# emc-1 – ER membrane protein complex subunit 1, Caenorhabditis elegans

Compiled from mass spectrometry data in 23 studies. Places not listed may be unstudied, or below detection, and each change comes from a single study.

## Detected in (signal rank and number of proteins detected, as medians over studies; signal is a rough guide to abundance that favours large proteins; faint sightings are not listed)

- young adult | rank 860 of 4900 (3 studies, 350 to 1200)
- larva | rank 800 of 3300 (1 study)
- intestine | rank 670 of 2100 (1 study)
- whole animal | rank 1200 of 5000 (3 studies, 1100 to 1500)
- gonad | rank 910 of 2500 (1 study)
- dauer larva | rank 1300 of 3100 (1 study)
- whole organism | rank 1600 of 4100 (6 studies, 1100 to 2200)
- adult worm | rank 1300 of 2100 (1 study)
- embryo | rank 1300 of 1900 (1 study)
- whole body | rank 2300 of 5100 (4 studies, 1100 to 2600)

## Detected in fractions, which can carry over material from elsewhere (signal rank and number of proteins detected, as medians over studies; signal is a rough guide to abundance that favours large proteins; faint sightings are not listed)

- whole animal, polysomes | rank 860 of 2900 (1 study)
- whole animal, insoluble fraction | rank 1000 of 3900 (1 study)

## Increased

- whole daf-2(e1370) mutant Caenorhabditis elegans larvae; L3 larvae (exiting dauer) vs dauer larvae: 2.7-fold (n=3)

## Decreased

- whole L1 larvae of Caenorhabditis elegans (wild type N2); UV-B (60 mJ/cm2, 6 h) vs mock treatment: 1.8-fold (n=5)
- whole L1 larvae of Caenorhabditis elegans lin-52(n771) mutants; UV-B (60 mJ/cm2, 6 h) vs mock treatment: 2-fold (n=5)

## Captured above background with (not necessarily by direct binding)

- antiserum co-immunoprecipitations from lysate of mixed-stage Caenorhabditis elegans worms; Sip1 pull-down vs pre-immune serum control, at 20 °C: quantified only in Sip1 20 °C (n=3)

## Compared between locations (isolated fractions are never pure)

- Caenorhabditis elegans; gonad vs intestine, single-worm tissue: 2.3-fold lower (n=6)
- Caenorhabditis elegans; gonad vs intestine, tissue pooled from five worms: 2-fold lower (n=4)